Akkermansia muciniphila Amuc_0680 – Haloacid dehalogenase-like hydrolase [B2UPY2]

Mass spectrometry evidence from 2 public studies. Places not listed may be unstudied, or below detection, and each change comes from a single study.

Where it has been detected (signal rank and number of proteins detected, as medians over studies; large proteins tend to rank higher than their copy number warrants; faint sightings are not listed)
cultured cells: no. 720 of 1500 (1 study)

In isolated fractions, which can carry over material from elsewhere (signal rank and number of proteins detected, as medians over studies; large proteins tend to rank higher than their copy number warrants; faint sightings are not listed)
cultured cells, extracellular vesicles: no. 340 of 1200 (1 study)

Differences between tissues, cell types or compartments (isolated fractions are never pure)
extracellular vesicles vs EV-free supernatant — secreted fractions of Akkermansia muciniphila culture medium — 4.5× higher (n=3)